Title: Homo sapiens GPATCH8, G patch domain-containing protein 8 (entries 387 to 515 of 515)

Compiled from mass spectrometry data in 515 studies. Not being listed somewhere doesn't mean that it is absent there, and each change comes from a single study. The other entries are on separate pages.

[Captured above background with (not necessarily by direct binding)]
- BRD9-TurboID vs mCherry-TurboID control — streptavidin pull-downs of biotinylated proteins from human A549 cells expressing BRD9-TurboID vs streptavidin pull-downs of biotinylated proteins from human A549 cells expressing mCherry-TurboID — 9.1x (n=3)
- V5-CT45 pull-down vs V5 alone — anti-V5 pull-downs from human COV318 ovarian cancer cells — 38x (n=3)
- mutant GFP-ELOF1 pull-down vs GFP alone, after UV — GFP pull-downs from chromatin-enriched fractions of human cells — quantified only in ELOF1 mutant UV (n=4)
- modified AMANZI A RNA pull-down vs sense control RNA pull-down — RNA pull-downs from nuclear extract of human cultured cells — 3.3x (n=3)
- unmodified AMANZI A RNA pull-down vs sense control RNA pull-down — RNA pull-downs from nuclear extract of human cultured cells — 2.7x (n=3)
- AMANZI G RNA pull-down vs sense control RNA pull-down — RNA pull-downs from nuclear extract of human cultured cells — 2x (n=3)
- DHX15 pull-down vs control IgG — immunoprecipitates from cultured human cells carrying a control Renilla sgRNA — 28x (n=3)
- XIST RNA FISH+ labeling vs control — streptavidin pull-downs of biotinylated proteins from fixed human cultured cells — 4.3x (n=3)
- SpCas9-Flag pull-down vs negative control pull-down — anti-FLAG pull-downs from human DU145 cells — 3.2x (n=3)
- anti-FLAG (FLAG-TCF7L1) pull-down vs IgG control — chromatin immunoprecipitates from doxycycline-induced human H9-TCF7L1 embryonic stem cells — quantified only in FLAG-TCF7L1 (n=3)
- TurboID-PARP7 pull-down vs parental cells without TurboID — streptavidin pull-downs of biotinylated proteins from human HAP1 cells — 6.9x (n=3)
- full-length RNPS1-TurboID vs NLS-TurboID control — streptavidin pull-downs of biotinylated proteins from human HEK293 Flp-In T-REx cells expressing FLAG-TurboID constructs — 9.2x (n=4)
- RNPS1 C-terminal deletion-TurboID vs NLS-TurboID control — streptavidin pull-downs of biotinylated proteins from human HEK293 Flp-In T-REx cells expressing FLAG-TurboID constructs — 9.7x (n=4)
- RNPS1 RRM-TurboID vs NLS-TurboID control — streptavidin pull-downs of biotinylated proteins from human HEK293 Flp-In T-REx cells expressing FLAG-TurboID constructs — 4.7x (n=4)
- full-length RNPS1-UltraID vs NLS-UltraID control — streptavidin pull-downs of biotinylated proteins from human HEK293 Flp-In T-REx cells expressing Myc-UltraID constructs — quantified only in RNPS1 full-length (n=4)
- BirA*Flag-tLT330 pull-down vs BirA*Flag alone — streptavidin pull-downs from human HEK293 cells — 3.9x (n=3)
- H1.2 pull-down vs beads only — Strep-tag pull-downs from human HEK293T cell lysate with recombinant H1.2 bait vs Strep-tag pull-downs from human HEK293T cell lysate with no bait protein — 45x (n=3)
- organic solvent extraction followed by Ti4+-IMAC capture vs total cell lysate — human 293T cells — 46x (n=3)
- organic solvent extraction of cross-linked nucleic acid-protein complexes vs total cell lysate — human 293T cells — 6.6x (n=3)
- TurboID-FOXI1 pull-down vs TurboID alone — streptavidin pull-downs from human 293T cells expressing TurboID — quantified only in FOXI1 bait (n=3)
- TRMT112-BirA* pull-down vs BirA* alone — BioID streptavidin pull-downs from human HEK293T cells — 4.1x (n=5)
- TRMT112-BirA* pull-down vs eGFP-BirA* — BioID streptavidin pull-downs from human HEK293T cells — 5.1x (n=5)
- ZNF746 miniTurbo pull-down (DMSO) vs NLS-miniTurbo control — streptavidin pull-downs of biotinylated proteins from human HEK293T cells expressing miniTurbo fusions — quantified only in ZNF746 DMSO (n=3)
- oligo-pS94-NME1 bait vs unphosphorylated NME1 bait — NME1 pull-downs from human HEK293T cell lysate — quantified only in oligo-pS94-NME1 (n=4, technical repeats)
- GFP-PP1-NIPP1 pull-down vs GFP alone — anti-GFP pull-downs from human HEK293T cells — quantified only in GFP-PP1-NIPP1 (n=3)
- APEX2-lamin A fusion vs free APEX2 — streptavidin pull-downs of biotinylated proteins from live human HEK293T cells expressing APEX2 constructs — 3.2x (n=4)
- IRF9-TurboID vs TurboID-GFP, both with IFN-α2 for 20 min — streptavidin pull-downs of biotinylated proteins from human MRC-5/hTERT lung fibroblasts expressing TurboID fusions — quantified only in IRF9 20 min (n=3)
- IRF9-TurboID vs TurboID-GFP, both with IFN-α2 for 120 min — streptavidin pull-downs of biotinylated proteins from human MRC-5/hTERT lung fibroblasts expressing TurboID fusions — 6.4x (n=3)
- V5-CT45 pull-down vs V5 alone — anti-V5 pull-downs from human OVCAR5 ovarian cancer cells — 74x (n=3)
- miniTurbo-mCherry-p62 proximity labelling vs mCherry-p62 without miniTurbo — streptavidin pull-downs of biotinylated proteins from human RPE1 cells stably expressing mCherry-p62 — 3.5x (n=4)
- myc-BirA*-TLE1 proximity labelling vs myc-BirA* alone — streptavidin pull-downs from human U2OS cells expressing myc-BirA* constructs — 16x (n=2)
- myc-BirA*-TLE3 proximity labelling vs myc-BirA* alone — streptavidin pull-downs from human U2OS cells expressing myc-BirA* constructs — 13x (n=2)

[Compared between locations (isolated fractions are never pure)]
- membrane/organelle fraction vs cytosol, resting cells — Homo sapiens CD4+ T cells — 2.4x higher (n=3)
- fibroblasts vs iPSCs — Homo sapiens — 1.3x lower (n=3)
- foreskin fibroblasts vs HS980 embryonic stem cells — Homo sapiens — 1.4x lower (n=3)
- nuclear vs cytoplasmic fraction, mock-infected — Homo sapiens foreskin fibroblasts — quantified only in Nucleus mock (n=3)
- nuclear fraction vs cytoplasmic fraction — Homo sapiens HEK293F cells — quantified only in nucleus input (n=4)
- neurites vs somata, wild-type ZNF804A — Homo sapiens iPSC-derived cortical neurons — 1.9x lower (n=5)

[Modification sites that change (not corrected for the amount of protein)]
- K1085 acetylation (Q9UKJ3): MS-275 (3 µM, 24 h) vs untreated — human HAP1 cells — 1.6x lower (n=3)
- K1150 acetylation (Q9UKJ3): MS-275 (3 µM, 6 h) vs untreated — human HAP1 cells — 1.7x higher (n=3)
- K1150 acetylation (Q9UKJ3): MS-275 (3 µM, 24 h) vs untreated — human HAP1 cells — 2.3x higher (n=3)
- K143 acetylation (Q9UKJ3): HDAC3 knockout with catalytically inactive HDAC3 vs wild type — human HAP1 cells — 1.5x higher (n=3)
- K376 acetylation (Q9UKJ3): MS-275 (3 µM, 24 h) vs untreated — human HAP1 cells — 1.6x higher (n=3)
- K621 acetylation (Q9UKJ3): MS-275 (3 µM, 24 h) vs untreated — human HAP1 cells — 1.4x lower (n=3)
- S1000 phosphorylation (Q9UKJ3): MRTX1257 (72 h) vs DMSO — human SW837 colorectal cancer cells — 1.7x higher (n=4)
- S1009 phosphorylation (Q9UKJ3): cisplatin for 24 h vs untreated, V5 control cells — human OVCAR5 ovarian cancer cells — 2.2x higher (n=4)
- S1009 phosphorylation (Q9UKJ3): 2 µM rosiglitazone vs solvent control — differentiated human SGBS adipocytes at day 12 — quantified only in solvent (n=4)
- S1009 phosphorylation (Q9UKJ3): differentiated adipocytes (solvent) vs preadipocytes — differentiated human SGBS adipocytes at day 12 vs human SGBS preadipocytes — quantified only in solvent (n=4)
- S1009 phosphorylation (Q9UKJ3): SCF (8 min) vs untreated — human skin-derived mast cells cultured from skin — 2.3x higher (n=3)
- S1009 phosphorylation (Q9UKJ3): SCF (30 min) vs untreated — human skin-derived mast cells cultured from skin — 1.9x higher (n=3)
- S1009 phosphorylation (Q9UKJ3): SCF (8 min) vs untreated — human skin-derived mast cells cultured from foreskin tissue — 2.3x higher (n=3)
- S1009 phosphorylation (Q9UKJ3): SCF (30 min) vs untreated — human skin-derived mast cells cultured from foreskin tissue — 1.9x higher (n=3)
- S1014 phosphorylation (Q9UKJ3): calcium ionophore-derived EVs (30 min) vs PBS — human HMEC-1 microvascular endothelial cells — 1.6x lower (n=3)
- S1014 phosphorylation (Q9UKJ3): cisplatin for 24 h vs untreated, V5 control cells — human OVCAR5 ovarian cancer cells — 2x higher (n=4)
- S1014 phosphorylation (Q9UKJ3): USP7 inhibitor (4 h) vs untreated — human retinal pigment epithelial cells — 1.4x lower (n=2)
- S1014 phosphorylation (Q9UKJ3): okadaic acid vs untreated — human retinal pigment epithelial cells — 1.6x lower (n=3)
- S1014 phosphorylation (Q9UKJ3): 2 µM rosiglitazone vs solvent control — differentiated human SGBS adipocytes at day 12 — 2.2x higher (n=4)
- S1033 phosphorylation (Q9UKJ3): cisplatin for 24 h vs untreated, V5 control cells — human OVCAR5 ovarian cancer cells — 2.5x higher (n=4)
- S1033 phosphorylation (Q9UKJ3): cisplatin for 24 h vs untreated, V5-CT45 cells — human OVCAR5 ovarian cancer cells — 3.2x higher (n=4)
- S1033 and/or S1035 phosphorylation (Q9UKJ3): differentiated adipocytes (solvent) vs preadipocytes — differentiated human SGBS adipocytes at day 12 vs human SGBS preadipocytes — quantified only in preadipocytes (n=4)
- S1035 phosphorylation (Q9UKJ3): CT45 siRNA vs control siRNA, carboplatin — human 59M ovarian cancer cells — 1.7x lower (n=4)
- S1065 phosphorylation (Q9UKJ3): 10% serum (10 min) vs untreated — human BT-474 cells — 3.2x higher (n=4)
- S1065 phosphorylation (Q9UKJ3): 10% serum (10 min) vs untreated — human DLD-1 cells — 7.4x lower (n=4)
- S1065 phosphorylation (Q9UKJ3): MRTX1257 (24 h) vs DMSO — human MIA PaCa-2 pancreatic cancer cells — 2.9x higher (n=4)
- S1076 phosphorylation (Q9UKJ3): copanlisib (24 h) vs vehicle control (24 h) — human pancreatic ductal adenocarcinoma cells — 1.7x higher (n=3)
- S1076 phosphorylation (Q9UKJ3): copanlisib plus subasumstat (24 h) vs vehicle control (24 h) — human pancreatic ductal adenocarcinoma cells — 1.5x higher (n=3)
- S1081 phosphorylation (Q9UKJ3): 10% serum (10 min) vs untreated — human DLD-1 cells — 2.5x lower (n=4)
- S1081 phosphorylation (Q9UKJ3): MRTX1257 (24 h) vs DMSO — human NCI-H358 lung cancer cells — 1.4x higher (n=4)
- S1081 phosphorylation (Q9UKJ3): cisplatin for 24 h vs untreated, V5-CT45 cells — human OVCAR5 ovarian cancer cells — 1.9x lower (n=4)
- S1081 phosphorylation (Q9UKJ3): USP7 inhibitor (2 h) vs untreated — human retinal pigment epithelial cells — 2.1x lower (n=3)
- S1081 phosphorylation (Q9UKJ3): USP7 inhibitor (4 h) vs untreated — human retinal pigment epithelial cells — 2.4x lower (n=2)
- S1081 phosphorylation (Q9UKJ3): okadaic acid vs untreated — human retinal pigment epithelial cells — 2x lower (n=3)
- S1081 phosphorylation (Q9UKJ3): DYRK1B-SFB overexpression (doxycycline, 36 h) vs DYRK1B control line — human RPE1 epithelial cells — 1.5x lower (n=2)
- S1107 phosphorylation (Q9UKJ3): 30 min anti-IgM stimulation vs unstimulated, both with DMSO solvent — human BL-2 Burkitt lymphoma cells — 1.5x higher (n=2)
- S1107 phosphorylation (Q9UKJ3): 10% serum (10 min) vs untreated — human BT-474 cells — 1.7x higher (n=4)
- S1107 phosphorylation (Q9UKJ3): 10% serum (10 min) vs untreated — human DLD-1 cells — 2.2x higher (n=4)
- S1107 phosphorylation (Q9UKJ3): MRTX1257 (24 h) vs DMSO — human NCI-H358 lung cancer cells — 1.7x lower (n=4)
- S1107 phosphorylation (Q9UKJ3): 10% serum (10 min) vs untreated — human HaCaT cells — 4.5x higher (n=4)
- S1107 phosphorylation (Q9UKJ3): glucagon vs vehicle — human hepatocellular carcinoma cells, phosphopeptide-enriched — 1.5x higher (n=4)
- S1107 phosphorylation (Q9UKJ3): cisplatin for 24 h vs untreated, V5 control cells — human OVCAR5 ovarian cancer cells — 3x higher (n=4)
- S1107 phosphorylation (Q9UKJ3): vvDD-IL2 vaccinia virus infection vs mock — human PANC-1 pancreatic carcinoma cells — 1.4x higher (n=4)
- S1107 phosphorylation (Q9UKJ3): LY2874455 (100 nM) vs FGF1 (100 ng/ml) — human RMS559 rhabdomyosarcoma cells (FGFR4 V550L) — 3.1x lower (n=3)
- S1107 phosphorylation (Q9UKJ3): DYRK1B-SFB overexpression (doxycycline, 36 h) vs DYRK1B control line — human RPE1 epithelial cells — 2.4x higher (n=2)
- S1107 phosphorylation (Q9UKJ3): 2 µM rosiglitazone vs solvent control — differentiated human SGBS adipocytes at day 12 — 2.3x higher (n=4)
- S1107 phosphorylation (Q9UKJ3): SCF (8 min) vs untreated — human skin-derived mast cells cultured from skin — 2.8x higher (n=3)
- S1107 phosphorylation (Q9UKJ3): SCF (30 min) vs untreated — human skin-derived mast cells cultured from skin — 2.5x higher (n=3)
- S1107 phosphorylation (Q9UKJ3): SCF (8 min) vs untreated — human skin-derived mast cells cultured from foreskin tissue — 2.8x higher (n=3)
- S1107 phosphorylation (Q9UKJ3): SCF (30 min) vs untreated — human skin-derived mast cells cultured from foreskin tissue — 2.5x higher (n=3)
- S1107 phosphorylation (Q9UKJ3): trametinib (1 µM, 2 h) vs DMSO — human WM239a melanoma cells stably expressing BRAF V600E — 2.1x lower (n=4)
- S1109 phosphorylation (Q9UKJ3): 30 min anti-IgM stimulation vs unstimulated, both with DMSO solvent — human BL-2 Burkitt lymphoma cells — 1.5x higher (n=2)
- S1109 phosphorylation (Q9UKJ3): vvDD-IL2 vaccinia virus infection vs mock — human PANC-1 pancreatic carcinoma cells — 1.5x higher (n=4)
- S1109 phosphorylation (Q9UKJ3): okadaic acid vs untreated — human retinal pigment epithelial cells — 1.3x lower (n=3)
- S1109 phosphorylation (Q9UKJ3): MRTX1257 (24 h) vs DMSO — human SW837 colorectal cancer cells — 1.4x lower (n=4)
- S301 phosphorylation (Q9UKJ3): 10% serum (10 min) vs untreated — human BT-474 cells — 3.5x lower (n=4)
- S301 phosphorylation (Q9UKJ3): 10% serum (10 min) vs untreated — human cardiac myocytes (HCM) in culture — 2.7x lower (n=4)
- S301 phosphorylation (Q9UKJ3): 10% serum (10 min) vs untreated — human ML-1 cells — 8.9x lower (n=4)
- S314 phosphorylation (Q9UKJ3): 10% serum (10 min) vs untreated — human ML-1 cells — 8.4x lower (n=4)
- S653 phosphorylation (Q9UKJ3): calcium ionophore-derived EVs (30 min) vs PBS — human HMEC-1 microvascular endothelial cells — 1.5x lower (n=3)
- S653 phosphorylation (Q9UKJ3): USP7 inhibitor (4 h) vs untreated — human retinal pigment epithelial cells — 1.3x lower (n=2)
- S738 phosphorylation (Q9UKJ3): MRTX1257 (24 h) vs DMSO — human MIA PaCa-2 pancreatic cancer cells — 1.8x higher (n=4)
- S740 phosphorylation (Q9UKJ3): okadaic acid vs untreated — human retinal pigment epithelial cells — 1.4x lower (n=3)
- S740 phosphorylation (Q9UKJ3): differentiated adipocytes (solvent) vs preadipocytes — differentiated human SGBS adipocytes at day 12 vs human SGBS preadipocytes — 32x lower (n=4)
- S740 phosphorylation (Q9UKJ3): SCF (8 min) vs untreated — human skin-derived mast cells cultured from skin — quantified only in SCF 8 min (n=3)
- S740 phosphorylation (Q9UKJ3): SCF (30 min) vs untreated — human skin-derived mast cells cultured from skin — quantified only in SCF 30 min (n=3)
- S740 phosphorylation (Q9UKJ3): SCF (8 min) vs untreated — human skin-derived mast cells cultured from foreskin tissue — quantified only in SCF 8 min (n=3)
- S740 phosphorylation (Q9UKJ3): SCF (30 min) vs untreated — human skin-derived mast cells cultured from foreskin tissue — quantified only in SCF 30 min (n=3)
- S758 phosphorylation (Q9UKJ3): DYRK1B-SFB overexpression (doxycycline, 36 h) vs DYRK1B control line — human RPE1 epithelial cells — 1.3x higher (n=2)
- S765 phosphorylation (Q9UKJ3): 10% serum (10 min) vs untreated — human HaCaT cells — 18x higher (n=4)
- S766 phosphorylation (Q9UKJ3): 10% serum (10 min) vs untreated — human HaCaT cells — 26x lower (n=4)
- S976 phosphorylation (Q9UKJ3): MRTX1257 (24 h) vs DMSO — human NCI-H358 lung cancer cells — 1.5x higher (n=4)
- S981 phosphorylation (Q9UKJ3): 10 µM ALGERNON (72 h) vs untreated — human U251 glioblastoma cells — 1.6x lower (n=4)
- S998 phosphorylation (Q9UKJ3): MRTX1257 (24 h) vs DMSO — human SW837 colorectal cancer cells — 1.5x higher (n=4)
- S998 phosphorylation (Q9UKJ3): MRTX1257 (72 h) vs DMSO — human SW837 colorectal cancer cells — 1.5x higher (n=4)
- T1115 phosphorylation (Q9UKJ3): 10% serum (10 min) vs untreated — human DLD-1 cells — 4.3x lower (n=4)
- T1115 phosphorylation (Q9UKJ3): 10% serum (10 min) vs untreated — human HaCaT cells — 15x lower (n=4)
- T1115 phosphorylation (Q9UKJ3): copanlisib (24 h) vs vehicle control (24 h) — human pancreatic ductal adenocarcinoma cells — 2.2x lower (n=3)
- T1115 phosphorylation (Q9UKJ3): copanlisib plus subasumstat (24 h) vs vehicle control (24 h) — human pancreatic ductal adenocarcinoma cells — 2x lower (n=3)
- T1115 phosphorylation (Q9UKJ3): 8 days vs 0 min of differentiation — human pluripotent stem cells differentiating into cerebral organoids — 1.7x lower (n=4)
- T293 phosphorylation (Q9UKJ3): 10% serum (10 min) vs untreated — human cardiac myocytes (HCM) in culture — 15x higher (n=4)
- T293 phosphorylation (Q9UKJ3): bFGF (50 ng/ml, 5 min) vs PBS, both with DMSO pretreatment — human D425 medulloblastoma cells — 2.1x higher (n=3)
- T293 phosphorylation (Q9UKJ3): bFGF (50 ng/ml, 5 min) vs PBS, both with Prostetin pretreatment — human D425 medulloblastoma cells — 2x higher (n=3)
- T293 phosphorylation (Q9UKJ3): 10% serum (10 min) vs untreated — human DLD-1 cells — 3x higher (n=4)
- T293 phosphorylation (Q9UKJ3): 10% serum (10 min) vs untreated — human HaCaT cells — 4x higher (n=4)
- T293 phosphorylation (Q9UKJ3): 10% serum (10 min) vs untreated — human MIA PaCa-2 cells — 2.3x higher (n=4)
- T293 phosphorylation (Q9UKJ3): 10% serum (10 min) vs untreated — human ML-1 cells — 8.9x higher (n=4)
- T293 phosphorylation (Q9UKJ3): 1Ins analog (10 nM, 15 min) vs unstimulated — human SH-SY5Y neuroblastoma cells, serum-starved for 4 h — 1.7x higher (n=6)
- T293 phosphorylation (Q9UKJ3): 4 days vs 0 min of differentiation — human pluripotent stem cells differentiating into cerebral organoids — 1.7x lower (n=4)
- T293 phosphorylation (Q9UKJ3): 8 days vs 0 min of differentiation — human pluripotent stem cells differentiating into cerebral organoids — 1.7x lower (n=4)
- T978 phosphorylation (Q9UKJ3): LB-100 (4 µM, 12 h) vs untreated — human SW-480 colorectal adenocarcinoma cells — 2.1x lower (n=4)